ATP1B1 – Sodium/potassium-transporting ATPase subunit beta in Canis lupus

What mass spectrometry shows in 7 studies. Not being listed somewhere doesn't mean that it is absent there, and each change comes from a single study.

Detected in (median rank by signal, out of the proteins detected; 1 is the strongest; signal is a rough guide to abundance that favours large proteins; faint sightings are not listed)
- MDCK cells; #470 of 740 (1 study)
- MDCK cells (Canis lupus familiaris with Influenza A virus); #780 of 1300 (1 study)
- SI-6 cells (Canis lupus familiaris with Influenza A virus); #860 of 1300 (1 study)
- endothelial colony-forming cells; #3600 of 7200 (1 study)

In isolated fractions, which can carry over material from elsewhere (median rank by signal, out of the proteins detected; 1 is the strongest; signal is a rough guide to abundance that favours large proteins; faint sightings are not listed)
- cerebrospinal fluid, extracellular vesicles; #47 of 1300 (1 study)
- cecum, mucus; #80 of 2700 (1 study)
- ileum, mucus; #110 of 3100 (1 study)
- proximal colon, mucus; #140 of 3200 (1 study)
- distal colon, mucus; #170 of 3600 (1 study)
- duodenum, mucus; #190 of 3300 (1 study)
- jejunum, mucus; #230 of 3500 (1 study)
- cerebrospinal fluid, SEC fraction 4; #170 of 1100 (1 study)
- dog uterine stromal cells, extracellular vesicles; #310 of 2200 (1 study)

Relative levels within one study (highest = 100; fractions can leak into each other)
- fractions of cerebrospinal fluid: extracellular vesicles 100, SEC fraction 4 15, depleted of abundant proteins 1, SEC fraction 5 1, down to whole 1

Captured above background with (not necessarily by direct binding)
- claudin 18.1 pull-down vs GFP alone, in anti-GFP pull-downs from MDCK-C7 cells expressing tagged human claudins or GFP: quantified only in Claudin 18.1 (n=4)

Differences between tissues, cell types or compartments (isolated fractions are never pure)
- SEC fraction 3 (EV-enriched) vs intact CSF, in pooled cerebrospinal fluid from dogs: 220× higher (n=3)
- SEC fraction 3 vs SEC fraction 4, in pooled cerebrospinal fluid from dogs: 5.1× higher (n=3)
- SEC fraction 3 vs SEC fraction 5, in pooled cerebrospinal fluid from dogs: 110× higher (n=3)